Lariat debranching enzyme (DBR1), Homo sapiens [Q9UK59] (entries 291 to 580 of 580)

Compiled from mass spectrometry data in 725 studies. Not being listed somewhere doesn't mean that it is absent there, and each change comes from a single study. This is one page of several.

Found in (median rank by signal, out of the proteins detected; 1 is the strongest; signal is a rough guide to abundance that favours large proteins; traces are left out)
• fibroblasts [rank 3200 of 7300 (3 studies, 3200 to 4300)]
• NBL-S cells [rank 2300 of 3900 (1 study)]
• U2OS cells [rank 3100 of 6600 (13 studies, middle half 2900 to 3400)]
• neuroepithelial stem cells [rank 2100 of 3200 (1 study)]
• fibroblasts (Homo sapiens with Murine respirovirus) [rank 3200 of 7300 (1 study)]
• pancreatic neuroendocrine neoplasm [rank 3200 of 7000 (1 study)]
• cartilage chondrocytes [rank 2100 of 3100 (1 study)]
• microglia [rank 3200 of 7200 (1 study)]
• 1BR3-hTERT cells [rank 3300 of 7400 (1 study)]
• HEK293 Flp-In cells [rank 3500 of 8400 (1 study)]
• RC-K8 cells [rank 3400 of 7800 (1 study)]
• LS174T cells [rank 2900 of 6000 (1 study)]
• ARPE-19 cells [rank 3100 of 6600 (2 studies, 3000 to 3200)]
• peripheral blood leukemia cells [rank 2900 of 5600 (3 studies, 2800 to 3300)]
• dermal fibroblasts [rank 2900 of 5700 (4 studies, 2400 to 4600)]
• low-density neutrophils [rank 2100 of 3100 (1 study)]
• granulosa cells [rank 2900 of 5700 (1 study)]
• IGROV1 cells [rank 2800 of 5200 (1 study)]
• A-498 cells [rank 3300 of 7400 (1 study)]
• SW48 cells [rank 2200 of 3400 (1 study)]
• MD55A3 cells [rank 3400 of 7700 (1 study)]
• hTERT RPE-1 cells [rank 3400 of 7800 (2 studies, 3400 to 3500)]
• pluripotent stem cells [rank 2900 of 5600 (1 study)]
• mesangial cells [rank 3200 of 6800 (1 study)]
• cultured breast cell line [rank 3200 of 6900 (1 study)]
• EBC-1 cells [rank 3300 of 7100 (1 study)]
• Capan-2 cells [rank 2700 of 4900 (1 study)]
• HCCLM3 cells [rank 3000 of 5800 (1 study)]
• MO3.13 cells [rank 2200 of 3100 (1 study)]
• AsPC-1 cells [rank 3200 of 6700 (1 study)]
• iPSC-derived astrocytes (Homo sapiens with JC polyomavirus) [rank 3400 of 7600 (1 study)]
• JHOC-5 cells [rank 3300 of 6900 (2 studies, 3200 to 3300)]
• OCI-AML5 cells [rank 3000 of 5900 (1 study)]
• SD-1 cells [rank 3000 of 5700 (1 study)]
• iPSC-derived cardiac cells [rank 3300 of 6800 (1 study)]
• LS1034 cells [rank 3500 of 7900 (1 study)]
• peripheral blood AML blasts [rank 2900 of 5500 (1 study)]
• T2 cells [rank 2700 of 4700 (1 study)]
• induced pluripotent stem cells [rank 3500 of 7800 (12 studies, middle half 3300 to 4100)]
• H460 cells [rank 3200 of 6500 (1 study)]
• N/TERT keratinocytes [rank 2700 of 4700 (1 study)]
• TT cells [rank 3600 of 8100 (1 study)]
• ME-1 cells [rank 3000 of 5800 (1 study)]
• JeKo-1 cells [rank 3000 of 5500 (1 study)]
• iPSC-derived myoblasts [rank 3000 of 5700 (1 study)]
• MIA PaCa-2 cells [rank 3100 of 6100 (9 studies, middle half 2600 to 3300)]
• OECM-1 cells [rank 3300 of 6700 (1 study)]
• patient-derived tumoroids [rank 3300 of 6600 (1 study)]
• UT-7 cells [rank 3100 of 5900 (1 study)]
• OVCAR-3 cells [rank 3700 of 8700 (2 studies, 2600 to 4900)]
• OCI-AML3 cells [rank 2700 of 4300 (3 studies, 2600 to 2700)]
• umbilical vein endothelial cells [rank 3100 of 5900 (3 studies, 1900 to 3100)]
• Caco-2 cells (Homo sapiens with Severe acute respiratory syndrome coronavirus 2) [rank 2900 of 5100 (4 studies, 1600 to 3600)]
• neural progenitor cells [rank 3500 of 7300 (3 studies, 2000 to 4000)]
• SNU-423 cells [rank 3300 of 6600 (1 study)]
• metastatic pancreatic ductal adenocarcinoma tumor [rank 3400 of 7000 (1 study)]
• induced regulatory T cells [rank 2400 of 3500 (1 study)]
• A549 cells [rank 3400 of 7100 (20 studies, middle half 3000 to 3700)]
• bone marrow mesenchymal stem cells [rank 3400 of 7100 (1 study)]
• low-grade serous ovarian carcinoma cell lines [rank 3000 of 5500 (1 study)]
• CaOV3 cells [rank 2900 of 5000 (1 study)]
• HCT-15 cells [rank 3100 of 5900 (2 studies, 2300 to 3900)]
• 293T cells (Homo sapiens with Severe acute respiratory syndrome coronavirus 2) [rank 3600 of 7600 (1 study)]
• MDA-MB-231 cells [rank 3100 of 5800 (18 studies, middle half 2500 to 3700)]
• HFFF-TERT fibroblasts [rank 3400 of 6900 (2 studies, 3200 to 3700)]
• skin [rank 2900 of 4800 (3 studies, 2800 to 3300)]
• kidney tubular epithelial cells [rank 4000 of 9200 (1 study)]
• LP-1 cells [rank 3700 of 8100 (1 study)]
• HFFF-TERT fibroblasts (Homo sapiens with Vaccinia virus) [rank 3500 of 6900 (2 studies, 3200 to 3700)]
• A549-ACE2 cells (Homo sapiens with Severe acute respiratory syndrome-related coronavirus) [rank 2900 of 4800 (1 study)]
• 293T cells [rank 3600 of 7600 (1 study)]
• Burkitt lymphoma tumor [rank 2900 of 4900 (1 study)]
• ovarian carcinoma [rank 2800 of 4400 (1 study)]
• osteoblasts [rank 3500 of 7100 (1 study)]
• HepG2 cells [rank 3600 of 7400 (14 studies, middle half 3100 to 3900)]
• exocrine pancreas parenchyma [rank 3200 of 5900 (1 study)]
• iPSC-derived astrocytes [rank 3500 of 6900 (2 studies, 3000 to 4000)]
• HaCaT cells (Homo sapiens with Human alphaherpesvirus 1) [rank 3200 of 5800 (1 study)]
• THP-1 macrophages [rank 3200 of 5500 (5 studies, 2600 to 4000)]
• pancreatic tumor [rank 3800 of 8200 (2 studies, 3700 to 4000)]
• HFFF-TERT fibroblasts (Homo sapiens with Human betaherpesvirus 5) [rank 3500 of 7000 (2 studies, 3100 to 4000)]
• H9 embryonic stem cells [rank 2900 of 4600 (1 study)]
• MM.1S cells [rank 3200 of 5600 (8 studies, middle half 2800 to 3600)]
• PC-3 cells [rank 3600 of 7200 (6 studies, 1700 to 4800)]
• blood neutrophils [rank 3000 of 5000 (1 study)]
• NT2-D1 cells [rank 3000 of 4800 (1 study)]
• astrocytes [rank 3000 of 4800 (2 studies, 2400 to 3500)]
• pelvis [rank 3200 of 5400 (1 study)]
• OV81.2 cells [rank 3600 of 7200 (1 study)]
• HUVEC-CS cells [rank 3300 of 5900 (1 study)]
• synovial membrane [rank 3600 of 7000 (1 study)]
• keratinocytes [rank 2900 of 4600 (2 studies, 2600 to 3300)]
• rectal cancer [rank 2700 of 4000 (1 study)]
• synovial fibroblasts [rank 3400 of 6000 (1 study)]
• HFFF-TERT fibroblasts (Homo sapiens with human cytomegalovirus) [rank 3300 of 5800 (1 study)]
• A549-hACE2 cells [rank 3600 of 6700 (1 study)]
• SNU-387 cells [rank 3500 of 6300 (2 studies, 2900 to 4100)]
• A549-hACE2 cells (Homo sapiens with Severe acute respiratory syndrome coronavirus 2) [rank 3600 of 6700 (1 study)]
• Ewing sarcoma xenograft tumors (Homo sapiens with Mus musculus) [rank 3300 of 5600 (1 study)]
• limbal epithelial stem cells [rank 2800 of 4100 (1 study)]
• AMO-1 cells [rank 3200 of 5300 (1 study)]
• AC16 cells [rank 3500 of 6500 (2 studies, 3400 to 3700)]
• A375R cells [rank 3300 of 5600 (1 study)]
• SW1990 cells [rank 3700 of 7000 (1 study)]
• A549 cells (Homo sapiens with Simian adenovirus Y25 with Severe acute respiratory syndrome coronavirus 2) [rank 3500 of 6400 (1 study)]
• MRC-5 cells [rank 3400 of 5900 (1 study)]
• OVCAR-8 cells [rank 3500 of 6300 (2 studies, 3100 to 4000)]
• soleus muscle [rank 3400 of 5800 (1 study)]
• germinal vesicle oocytes [rank 3500 of 6000 (1 study)]
• iPSC-derived cardiomyocyte differentiation culture [rank 2900 of 4400 (1 study)]
• acute myeloid leukemia cells [rank 2900 of 4300 (1 study)]
• LGG275 astrocytoma cells [rank 3300 of 5300 (1 study)]
• kidney tubulointerstitium [rank 3700 of 6800 (1 study)]
• T-REx-293 cells [rank 3800 of 7100 (2 studies, 3300 to 4300)]
• stem cell-derived islets [rank 3100 of 4700 (1 study)]
• blastocyst [rank 3400 of 5800 (1 study)]
• NCI-H292 cells [rank 3500 of 6000 (1 study)]
• iPSC-derived neural cells [rank 4100 of 8300 (1 study)]
• brain microvascular endothelial cells [rank 3300 of 5300 (3 studies, 2700 to 3900)]
• cortical organoids [rank 3200 of 4900 (4 studies, 2000 to 3500)]
• kidney [rank 3000 of 4500 (1 study)]
• fibroblasts (Homo sapiens with human cytomegalovirus) [rank 3700 of 6600 (1 study)]
• HEL cells [rank 3400 of 5500 (1 study)]
• colorectal adenoma [rank 3300 of 5200 (2 studies, 3200 to 3400)]
• MRC-5 cells (Homo sapiens with Simian adenovirus Y25 with Severe acute respiratory syndrome coronavirus 2) [rank 3500 of 5900 (1 study)]
• OVSAHO cells [rank 3200 of 5000 (1 study)]
• Huh7 cells (Homo sapiens with Severe acute respiratory syndrome coronavirus 2) [rank 4000 of 7600 (1 study)]
• adrenal gland [rank 3800 of 6900 (2 studies, 3300 to 4400)]
• HUVEC [rank 4000 of 7500 (4 studies, 2900 to 4600)]
• kidney cortex [rank 3600 of 6200 (1 study)]
• midbrain organoids [rank 3700 of 6300 (1 study)]
• U251 cells [rank 3800 of 6600 (2 studies, 3500 to 4100)]
• lung adenocarcinoma cells [rank 3900 of 7100 (2 studies, 3400 to 4500)]
• iPSC-derived cardiomyocytes [rank 3800 of 6500 (3 studies, 2500 to 4400)]
• jejunal enterocytes [rank 3700 of 6200 (1 study)]
• THP-1 macrophages (Homo sapiens with Vaccinia virus) [rank 4000 of 7200 (1 study)]
• colon cancer cells [rank 3700 of 6100 (1 study)]
• urothelial cells (Homo sapiens with BK polyomavirus) [rank 4100 of 7500 (1 study)]
• skin organoid epidermis [rank 3900 of 7100 (1 study)]
• urothelial cells [rank 4100 of 7500 (1 study)]
• SKOV3-IP1 cells [rank 3700 of 6300 (1 study)]
• iPSC-derived midbrain progenitor cells [rank 3800 of 6700 (1 study)]
• head and neck squamous cell carcinoma tumor [rank 4500 of 9200 (1 study)]
• HMy2.C1R cells [rank 4200 of 7700 (1 study)]
• HFFF2 cells (Homo sapiens with Human betaherpesvirus 5) [rank 3900 of 6800 (1 study)]
• HMC3 cells [rank 4300 of 8100 (2 studies, 3700 to 4900)]
• dermal microvascular endothelial cells [rank 3900 of 6700 (2 studies, 3700 to 4100)]
• iPSC-derived endothelial cells [rank 3900 of 6700 (1 study)]
• U-87 MG cells [rank 4200 of 7900 (2 studies, 3400 to 5000)]
• monocyte-derived macrophages [rank 3700 of 5800 (4 studies, 3000 to 3700)]
• liver [rank 3500 of 5400 (3 studies, 3400 to 4800)]
• breast [rank 3900 of 6600 (2 studies, 3200 to 4600)]
• tumor [rank 3800 of 6200 (1 study)]
• tumor pericytes [rank 3600 of 5600 (1 study)]
• mesenchymal stem cells [rank 4100 of 7200 (2 studies, 3900 to 4300)]
• HFF-1 cells (Homo sapiens with Human betaherpesvirus 5) [rank 3400 of 5100 (1 study)]
• renal proximal tubular epithelial cells (Homo sapiens with BK polyomavirus) [rank 4200 of 7500 (1 study)]
• 2-cell embryo [rank 3800 of 6100 (1 study)]
• bone marrow mesenchymal stromal cells [rank 3700 of 5800 (1 study)]
• MEG-01 cells [rank 4200 of 7400 (1 study)]
• astrocytes (Homo sapiens with Human immunodeficiency virus 1 with Severe acute respiratory syndrome coronavirus 2) [rank 3700 of 5600 (1 study)]
• glioma stem cells [rank 4500 of 8500 (2 studies, 2800 to 6200)]
• astrocytes (Homo sapiens with Severe acute respiratory syndrome coronavirus 2) [rank 3700 of 5600 (1 study)]
• cardiac organoids [rank 4000 of 6600 (1 study)]
• glioblastoma cells [rank 4200 of 7200 (3 studies, 3700 to 4500)]
• renal proximal tubular epithelial cells [rank 4300 of 7500 (1 study)]
• lung tumor [rank 4000 of 6600 (3 studies, 2900 to 4600)]
• endothelial colony forming cells [rank 4600 of 8300 (1 study)]
• brain organoids (Homo sapiens with Oropouche virus) [rank 3600 of 5200 (1 study)]
• EGI-1 cells [rank 3800 of 5800 (1 study)]
• colorectal tumor [rank 5100 of 10000 (1 study)]
• brain endothelial cells [rank 4700 of 8500 (1 study)]
• hESC-derived organoids [rank 4300 of 7200 (1 study)]
• SEM cells [rank 4600 of 8100 (1 study)]
• jejunal mucosa [rank 4100 of 6400 (1 study)]
• foreskin fibroblasts [rank 4400 of 7200 (1 study)]
• embryoid bodies [rank 4400 of 7200 (1 study)]
• brain [rank 4200 of 6300 (1 study)]
• lung endothelial cells [rank 4900 of 8500 (1 study)]
• kidney endothelial cells [rank 4900 of 8500 (1 study)]
• aortic endothelial cells [rank 4900 of 8600 (1 study)]
• iPSC-derived dopaminergic neurons [rank 5000 of 8800 (1 study)]
• liver endothelial cells [rank 5000 of 8400 (1 study)]
• prostate cancer organoids [rank 4600 of 7100 (1 study)]
• thoracic aorta [rank 4500 of 6800 (1 study)]
• placenta barrier model [rank 4600 of 7000 (1 study)]
• cardiac endothelial cells [rank 5100 of 8400 (1 study)]
• blood outgrowth endothelial cells [rank 5200 of 8300 (1 study)]
• Flp-In T-REx 293 cells [rank 5300 of 8300 (1 study)]
• valve interstitial cells [rank 5100 of 7600 (1 study)]
• cholangiocytes [rank 5100 of 7500 (1 study)]

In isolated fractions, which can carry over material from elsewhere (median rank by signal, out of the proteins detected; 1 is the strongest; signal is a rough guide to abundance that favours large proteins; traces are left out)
• HEK293F cells, nucleus [rank 1400 of 5100 (1 study)]
• HEK293T cells, microsomes [rank 1800 of 6400 (1 study)]

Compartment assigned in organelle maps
• nucleus [U2OS cells, NCI-H1568 cells, NCI-H1975 cells, NCI-H2009 cells, CFBE41o- cells]

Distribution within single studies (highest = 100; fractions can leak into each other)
• liver sinusoidal endothelial cells 100, Kupffer cells 94, hepatocytes 29, hepatic stellate cells 8
• SIG-M5 cells 100, THP-1 cells 96, ML-2 cells 92, PLB-985 cells 88, down to HL-60 cells 33
• KYSE-270 cells 100, COR-L24 cells 95, SU.86.86 cells 62, TT cells 45
• HCT116 cells 100, HEK293T cells 93, U2OS cells 53, RPE1 cells 52
• Hep3B cells 100, Huh7 cells 75, HuH-1 cells 69, PH5CH hepatocytes 69, down to HLF cells 33
• A431 cells 100, NCI-H1975 cells 97, Jurkat cells 87, SK-MEL-2 cells 85, down to K562 cells 48
• PANC-1 cells 100, Panc 10.05 cells 74, HPAC cells 63, AsPC-1 cells 53, down to SW1990 cells 36
• Hep3B cells 100, Huh7 cells 75, HuH-1 cells 70, PH5CH cells 68, down to HLF cells 33
• NOMO-1 cells 100, MOLM-16 cells 52, K562 cells 40
• fractions of HEK293T cells: whole 100, microsomes 60, REEP5-positive ER membrane vesicles 23
• fractions of MDA-MB-231 cells: large extracellular vesicles 100, small extracellular vesicles 71, blebbisomes 45, motile vesicles 39

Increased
• human A549 cells; NS1 G184R vs NS1 G184 virus (F103/M106 background): 1.6x (n=6)
• human A549 cells; NS1 G184R vs NS1 G184 virus (dsRNA-binding mutant, F103/M106 background): 1.5x (n=6)
• laser-microdissected epithelial cells from human fallopian tube lesions and high-grade serous carcinoma; invasive carcinoma vs FOXJ1-negative epithelium: 1.6x (n=6)
• human HEK293 wild-type cells; hypoxia (1% O2, 1 week) vs normoxia (21% O2): 1.9x (n=3)
• human HFF-1 foreskin fibroblasts; HCMV infection (72 h) vs mock, in ZAP knockout cells: 1.9x (n=4)
• human HT-29 colorectal adenocarcinoma cells; 25 µM mitragynine (24 h) vs DMSO vehicle: 1.5x (n=5)
• human KOLF2.1J iPSCs differentiated into neurons in culture; day 7 of neuronal differentiation vs undifferentiated iPSCs: 1.6x (n=5)
• human KOLF2.1J iPSCs differentiated into neurons in culture; day 10 of neuronal differentiation vs undifferentiated iPSCs: 1.8x (n=5)
• human KOLF2.1J iPSCs differentiated into neurons in culture; day 14 of neuronal differentiation vs undifferentiated iPSCs: 1.7x (n=5)
• human KOLF2.1J iPSCs differentiated into neurons in culture; day 21 of neuronal differentiation vs undifferentiated iPSCs: 2.5x (n=5)
• human KOLF2.1J iPSCs differentiated into neurons in culture; day 28 of neuronal differentiation vs undifferentiated iPSCs: 3x (n=5)
• liver tissue from patients with hepatocellular carcinoma; hepatocellular carcinoma tumor vs adjacent non-tumor tissue: 2.9x (n=124)
• liver tissue of hepatocellular carcinoma patients; hepatocellular carcinoma tumor vs matched adjacent non-tumor tissue: 2.3x (n=8)
• formalin-fixed paraffin-embedded liver tissue from patients with hepatocellular carcinoma; lymphocyte-rich hepatocellular carcinoma vs adjacent normal tissue: 2.5x (n=13)
• extracellular vesicles secreted by human MOLM-14 acute myeloid leukemia cells; 100 nM crenolanib vs DMSO control: 1.3x (n=3)
• extracellular vesicles secreted by human MOLM-14 acute myeloid leukemia cells; 10 nM crenolanib plus 50 nM HPI-1 vs DMSO control: 1.3x (n=3)
• human PaTu-8902 pancreatic cancer cells; 500 nM brequinar (7 days) vs DMSO: 1.5x (n=3)
• human PaTu-8902 pancreatic cancer cells; 5 uM brequinar (7 days) vs DMSO: 2.7x (n=3)

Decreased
• human 1BR3-hTERT immortalized fibroblasts; 6 Gy irradiation (48 h) vs untreated, in PBRM1 knockout cells: 1.3x (n=2)
• human 22Rv1 prostate cancer cells; PeS-9 (4 µM, 4 h) vs DMSO vehicle: 1.7x (n=3)
• primary B cells isolated from human peripheral blood and cultured; EBV infection (4 days) vs uninfected: 1.4x (n=3)
• primary B cells isolated from human peripheral blood and cultured; EBV infection (7 days) vs uninfected: 1.6x (n=3)
• primary B cells isolated from human peripheral blood and cultured; EBV infection (14 days) vs uninfected: 1.7x (n=3)
• primary B cells isolated from human peripheral blood and cultured; EBV infection (28 days) vs uninfected: 1.6x (n=3)
• human neocortex-derived neuroepithelial stem cell cultures; 90 days of differentiation vs undifferentiated stem cells: 1.8x (n=3)
• adipocytes differentiated in culture from stromal vascular fraction cells of human subcutaneous adipose tissue; rosiglitazone vs solvent control: 1.6x (n=7)
• human HAP1 cells; IFNα2a vs untreated, in USP18 knockout: quantified only in KO (n=3)
• human HEK293T cells; cPDS vs untreated: 1.7x (n=5)
• human HMC3 microglial cells; narciclasine (24 h) vs DMSO: 1.6x (n=3)
• human HMC3 microglial cells; Torin2 (24 h) vs DMSO: 1.8x (n=3)
• human HT-1080 fibrosarcoma cells; miR-940 overexpression vs control pre-miR transfection: 1.6x (n=4)
• human imBMEP-A immortalized bone marrow erythroid progenitor cells; day 7 vs day 0 of differentiation: 2x (n=8)
• proliferative early-passage human IMR90 lung fibroblasts; Inflachromene (5 days) vs untreated: 1.7x (n=3)
• human hiPSC-derived Ngn2-induced neurons vs human hiPSCs; Ngn2-induced neurons (18 days) vs hiPSCs: 2.4x (n=2)
• day-12 induced neurons derived from human H9 embryonic stem cells; FAM134A/B/C, TEX264 and CCPG1 quintuple knockout vs wild type: 1.3x (n=3)
• human iPSC-derived NGN2-induced glial-free excitatory neurons (igNeurons) differentiated from iPSCs; day 15 vs day 9 of differentiation: 1.6x (n=3)
• human iPSC-derived NGN2-induced glial-free excitatory neurons (igNeurons) differentiated from iPSCs; day 21 vs day 15 of differentiation: 1.7x (n=3)
• human iPSC-derived cardiomyocytes; day 60 vs day 5 of maturation, wild type: 5.6x (n=3)
• human iPSC-derived cardiomyocytes; day 60 vs day 5 of maturation, cTnC D65A mutant: 4.9x (n=3)
• human NGN3-inducible iPSC-derived neurons (NGN3m line) differentiated in culture; day 5 vs day 3 of doxycycline-induced NGN3 differentiation: 1.5x (n=3)
• human Ff-I01 iPSCs differentiated into hepatocyte-like cells in 2D culture; day 11 of differentiation vs day 0 iPSCs: 1.7x (n=3)
• human Ff-I01 iPSCs differentiated into hepatocyte-like cells in 2D culture; day 13 of differentiation vs day 0 iPSCs: 2.4x (n=3)
• human Ff-I01 iPSCs differentiated into hepatocyte-like cells in 2D culture; day 17 of differentiation vs day 0 iPSCs: 4.1x (n=2)
• human Ff-I01 iPSCs differentiated into hepatocyte-like cells in 2D culture; day 21 of differentiation vs day 0 iPSCs: 2.9x (n=3)
• human MDA-MB-231 breast cancer cells; palbociclib (7 days) vs DMSO, in serum-containing medium: 1.6x (n=2)
• human MDA-MB-231 breast cancer cells; palbociclib (7 days) vs DMSO, serum-free medium for the last 24 h: 1.5x (n=3)
• primary human myotubes differentiated in culture from skeletal muscle myoblasts in serum-free medium; day 10 vs day 1 of differentiation, with IGF1: 1.8x (n=4)
• human PC3 prostate cancer cells vs human RWPE-1 benign prostate epithelial cells; PC3 prostate cancer cells vs benign RWPE-1 cells, both in MEM: 2x (n=3)
• human ReNcell neural stem cells differentiated into neurons; day 18 vs day 0 of neuronal induction, 2D culture: 1.4x (n=2)
• human RPE1 cells arrested in G1 with palbociclib; enlarged cells vs contact-inhibited cells, both in palbociclib for 6 days: 1.4x (n=3)
• human SH-SY5Y neuroblastoma cells; retinoic acid (7 days) vs vehicle: 1.9x (n=3)
• human SH-SY5Y neuroblastoma cells; retinoic acid in 10% FBS for 6 days vs undifferentiated: 2x (n=3)
• human WI-38 fibroblast cells; aging vs control: 2.1x

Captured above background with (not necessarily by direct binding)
• RIME pull-downs from human 42D enzalutamide-resistant prostate cancer cells; ARNTL pull-down vs IgG, enzalutamide-resistant 42D cells: 3x (n=4)
• anti-HA pull-downs from human cultured cells arrested in mitosis with nocodazole and treated with BI-2536; PLK1-3HA pull-down vs control pull-down: 62x (n=6)
• streptavidin bead pull-downs from lysates of differentiated human KM571 muscle cells; tcDNA phosphorothioate SSO pull-down vs beads alone: quantified only in tcDNA SSO (n=3)
• streptavidin bead pull-downs from lysates of differentiated human KM571 muscle cells; tcDNA TSB-C1 pull-down vs beads alone: quantified only in tcDNA TSB-C1 (n=3)
• streptavidin bead pull-downs from lysates of differentiated human KM571 muscle cells; tcDNA TSB-T3 pull-down vs beads alone: quantified only in tcDNA TSB-T3 (n=3)
• chromatin immunoprecipitates from doxycycline-induced human H9-TCF7L1 embryonic stem cells; anti-FLAG (FLAG-TCF7L1) pull-down vs IgG control: 7.6x (n=3)
• anti-HA pull-downs from formaldehyde-crosslinked human HAP1 cells; SRBD1-HA pull-down vs parental cells without HA tag: 3.2x (n=4)
• streptavidin-bead pull-downs from human HEK293T cell lysate; nucleosome pull-down vs empty beads: 16x (n=3)
• streptavidin-bead pull-downs from human HEK293T cell lysate; chromatosome (unmodified H1.2) pull-down vs empty beads: 9x (n=3)
• streptavidin pull-downs of biotinylated proteins from live human HEK293T cells expressing APEX2 constructs; APEX2-lamin A fusion vs free APEX2: 3.6x (n=4)
• GFP-Trap pull-downs from human hTERT-RPE1 cells stably expressing GFP-WDFY2 vs GFP-Trap pull-downs from human hTERT-RPE1 cells stably expressing GFP; GFP-WDFY2 pull-down vs GFP alone: quantified only in GFP-WDFY2 (n=3)
• nucleic acid affinity pull-downs from lysates of human THP-1 cells; poly(I:C) vs poly(C): quantified only in poly(I:C) (n=4)

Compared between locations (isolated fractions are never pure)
• Homo sapiens CD4+ T cells; nucleus vs cytosol, resting cells: 2.9x lower (n=3)
• Homo sapiens CD4+ T cells; membrane/organelle fraction vs cytosol, resting cells: 1.5x lower (n=3)
• Homo sapiens HEK293F cells; nuclear fraction vs cytoplasmic fraction: 2.2x higher (n=4)
• human HEK293T cells expressing cleavable epitope-tagged REEP5; microsomes vs cell lysate: 1.7x lower (n=3)
• Homo sapiens; HLE cells vs PH5CH hepatocytes: 1.6x lower (n=3)
• Homo sapiens iPSC-derived cortical neurons; neurites vs somata, wild-type ZNF804A: 2.3x lower (n=5)
• Homo sapiens; KURAMOCHI vs NIHOVCAR3 cells: 1.9x lower (n=6)
• sorted cells of the IDH1-mutant astrocytoma-derived line LGG275 after growth factor withdrawal; CD44-negative GLAST-negative oligodendrocyte-like cells vs CD44-positive GLAST-positive astrocyte-like cells: 2x higher (n=3)
• Homo sapiens; liver sinusoidal endothelial cells vs hepatocytes: 3.5x higher (n=3)
• extracellular vesicles from human MDA-MB-231 breast cancer cells; MoVes vs small EVs: 1.7x lower (n=3)
• Homo sapiens; PC3 vs 22RV1 cells, both vehicle controls in full medium: 2x lower (n=2)
• Homo sapiens; RKO cells vs iPSCs: 1.4x higher (n=3)
• Homo sapiens; skull vs pelvis: 2x lower (n=15)

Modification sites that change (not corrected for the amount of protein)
• K250 acetylation (Q9UK59): human HAP1 cells; HDAC3 knockout with catalytically inactive HDAC3 vs wild type: 1.4x lower (n=3)
• S514 phosphorylation (Q9UK59): human RPE-1 retinal pigment epithelial cells; DYRK1A(WT)-SFB overexpression vs parental: 2.9x lower (n=4)
• S514 phosphorylation (Q9UK59): human RPE-1 retinal pigment epithelial cells; kinase-dead DYRK1A(K188R)-SFB vs wild-type DYRK1A-SFB overexpression: 2.7x higher (n=4)
• S514 phosphorylation (Q9UK59): human skin-derived mast cells cultured from skin; SCF (8 min) vs untreated: 2.3x higher (n=3)
• S514 phosphorylation (Q9UK59): human skin-derived mast cells cultured from foreskin tissue; SCF (8 min) vs untreated: 2.3x higher (n=3)
• S514 phosphorylation (Q9UK59): human pluripotent stem cells differentiating into cerebral organoids; 8 days vs 0 min of differentiation: 1.4x lower (n=4)
• S514 phosphorylation (Q9UK59): human SW837 colorectal cancer cells; MRTX1257 (72 h) vs DMSO: 1.6x lower (n=4)